== Hdhd2 Haloacid dehalogenase-like hydrolase domain-containing protein 2, Rattus norvegicus ==

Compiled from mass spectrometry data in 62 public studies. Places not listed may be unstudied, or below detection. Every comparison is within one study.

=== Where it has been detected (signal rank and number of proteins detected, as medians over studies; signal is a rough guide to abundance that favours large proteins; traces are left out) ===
cultured neuronal cells: no. 510 of 6300 (1 study)
prostate: no. 520 of 3900 (1 study)
oligodendrocyte precursor cells: no. 810 of 3400 (1 study)
bone marrow mesenchymal stromal cells: no. 1300 of 7300 (1 study)
medial prefrontal cortex: no. 1200 of 4500 (1 study)
spinal cord: no. 1400 of 5500 (4 studies, 1200 to 3000)
brain: no. 1100 of 3000 (8 studies, middle half 920 to 1500)
left atrium: no. 1700 of 5600 (1 study)
cochlea: no. 1000 of 2000 (1 study)
right ventricle: no. 1700 of 5300 (1 study)
testis: no. 1300 of 3000 (4 studies, 890 to 2400)
left ventricle: no. 1700 of 5400 (1 study)
cardiac fibroblasts: no. 1200 of 2800 (1 study)
neurointermediate lobe of pituitary: no. 2000 of 7400 (2 studies, 1900 to 2100)
muscle: no. 890 of 1400 (1 study)
right atrium: no. 1800 of 5700 (1 study)
cerebral cortex: no. 1600 of 3900 (1 study)
skeletal muscle: no. 1000 of 1700 (1 study)
nucleus accumbens: no. 2000 of 5900 (2 studies)
frontal cortex: no. 2100 of 5800 (2 studies, 1200 to 3000)
neocortex: no. 1600 of 3300 (1 study)
medial amygdala: no. 1900 of 4500 (1 study)
ovary: no. 1400 of 2400 (1 study)
heart left ventricle: no. 1700 of 3400 (3 studies, 1100 to 1800)
visual cortex: no. 1300 of 1900 (1 study)
trigeminal ganglion: no. 2100 of 4800 (1 study)
spleen: no. 1600 of 2600 (1 study)
cardiomyocytes: no. 1800 of 3500 (2 studies, 1100 to 2600)
liver: no. 2000 of 3900 (6 studies, 1500 to 3700)
heart: no. 2200 of 4600 (5 studies, 1900 to 2900)
kidney: no. 2300 of 5100 (5 studies, 1400 to 4900)
hippocampus: no. 2300 of 4800 (7 studies, 1300 to 6400)
INS-1E cells: no. 3300 of 10000 (1 study)
RCS cells: no. 2100 of 3400 (1 study)
cortical neurons: no. 2600 of 4700 (1 study)
INS-1 832/13 cells: no. 2200 of 3200 (1 study)
lateral septum: no. 2500 of 3800 (1 study)
cerebellum molecular layer: no. 3000 of 5100 (1 study)
R28 cells: no. 2800 of 4200 (1 study)
kidney tubules: no. 3300 of 5900 (1 study)
cerebellar white matter: no. 3200 of 4900 (1 study)
lung: no. 3300 of 5100 (3 studies, 1600 to 4600)
NR8383 cells: no. 3600 of 6000 (1 study)
glomerulus: no. 4000 of 6200 (1 study)

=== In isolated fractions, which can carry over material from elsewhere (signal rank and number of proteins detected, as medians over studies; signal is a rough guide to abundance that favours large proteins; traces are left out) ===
INS-1E cells, cytoplasm: no. 1800 of 6800 (1 study)

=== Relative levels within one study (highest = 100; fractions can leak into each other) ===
brain 100, testis 100, skeletal muscle 54, kidney 37, down to liver 19
fractions of INS-1E cells: cytoplasm 100, whole 46, membranes 14, nucleus 4

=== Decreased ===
7-day myotubes vs undifferentiated myoblasts [membrane-enriched fraction of rat L6 myoblast cell line differentiated into myotubes]: 1.4-fold (n=3)
Tbx18 transduction vs GFP transduction [neonatal rat ventricular myocytes in culture]: 1.4-fold (n=5)

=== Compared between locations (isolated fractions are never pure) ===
brain vs liver [Rattus norvegicus]: 3-fold higher (n=3)
cytoplasm vs total lysate [Rattus norvegicus INS-1E cells]: 1.7-fold higher (n=3)
membrane fraction vs total lysate [Rattus norvegicus INS-1E cells]: 4-fold lower (n=3)
nucleus vs total lysate [Rattus norvegicus INS-1E cells]: 10-fold lower (n=3)
liver vs brain [Rattus norvegicus]: 5.7-fold lower (n=8, technical repeats)
lung vs kidney [Rattus norvegicus]: 1.6-fold lower (n=4)
skeletal muscle vs liver, both fresh frozen [Rattus norvegicus]: 2.9-fold higher (n=4)
skeletal muscle vs heart [Rattus norvegicus]: 2.4-fold higher (n=8, technical repeats)
testis vs liver, both fresh frozen [Rattus norvegicus]: 2.1-fold higher (n=4)